**PF3D7_0407800 – Protein CINCH in Plasmodium falciparum**

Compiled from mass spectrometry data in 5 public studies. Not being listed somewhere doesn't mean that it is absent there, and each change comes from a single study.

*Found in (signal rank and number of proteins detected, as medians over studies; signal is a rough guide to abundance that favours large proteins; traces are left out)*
cultured cells (Plasmodium falciparum with Homo sapiens)	#580 of 2500 (1 study)
gametocytes	#1300 of 4300 (1 study)
cultured cells	#1400 of 3800 (2 studies, 1400 to 1500)
asexual blood stage (Plasmodium falciparum with Homo sapiens)	#3100 of 5900 (1 study)

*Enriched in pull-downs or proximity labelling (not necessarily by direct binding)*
streptavidin pull-downs from Plasmodium falciparum PfPhIL1-BirA-GFP blood-stage parasites vs streptavidin pull-downs from Plasmodium falciparum 3D7 blood-stage parasites; PhIL1-BirA-GFP with biotin vs wild-type 3D7 with biotin: 5.3-fold (n=2)
streptavidin pull-downs from Plasmodium falciparum PfPhIL1-BirA-GFP blood-stage parasites, biotinylated peptide eluate vs streptavidin pull-downs from Plasmodium falciparum 3D7 blood-stage parasites, biotinylated peptide eluate; PhIL1-BirA-GFP with biotin vs wild-type 3D7 with biotin: 6.3-fold (n=2)